**Crebbp – Histone lysine acetyltransferase CREBBP, Rattus norvegicus [Q6JHU9]**

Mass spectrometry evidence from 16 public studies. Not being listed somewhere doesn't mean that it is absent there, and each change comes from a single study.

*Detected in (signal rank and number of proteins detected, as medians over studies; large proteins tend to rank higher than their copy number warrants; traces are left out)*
R28 cells — no. 1400 of 4200 (1 study)
INS-1 832/13 cells — no. 1400 of 3200 (1 study)
heart primordium — no. 2200 of 7200 (1 study)
frontal cortex — no. 2000 of 4800 (1 study)
primitive heart tube — no. 3100 of 7100 (1 study)
thymus — no. 2400 of 3800 (1 study)
PC12 cells — no. 2500 of 3900 (1 study)
submandibular gland — no. 2800 of 4700 (1 study)
prostate — no. 2600 of 3900 (1 study)
astrocytes — no. 2500 of 3700 (1 study)
neurointermediate lobe of pituitary — no. 3900 of 7400 (2 studies, 3000 to 4800)
INS-1E cells — no. 4600 of 10000 (1 study)
NR8383 cells — no. 4100 of 6000 (1 study)
heart — no. 4600 of 6700 (1 study)

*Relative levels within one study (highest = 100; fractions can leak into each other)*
fractions of INS-1E cells: membranes 100, whole 53, cytoplasm 38, nucleus 18

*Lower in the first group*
thapsigargin 200 nM (16 h) vs untreated — rat INS-1E insulinoma cells — 1.3x (n=2)
thapsigargin 200 nM (24 h) vs untreated — rat INS-1E insulinoma cells — 1.4x (n=2)

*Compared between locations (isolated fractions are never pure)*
cytoplasm vs total lysate — Rattus norvegicus INS-1E cells — 1.8x lower (n=3)
membrane fraction vs total lysate — Rattus norvegicus INS-1E cells — 1.5x higher (n=3)
nucleus vs total lysate — Rattus norvegicus INS-1E cells — 2.9x lower (n=3)

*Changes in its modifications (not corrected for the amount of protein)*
S120 phosphorylation (Q6JHU9): hyperosmotic stress vs untreated — differentiated rat L6 myotubes — 8.2x higher (n=3)
S2079 phosphorylation (Q6JHU9): hyperosmotic stress vs untreated — differentiated rat L6 myotubes — 3.4x higher (n=3)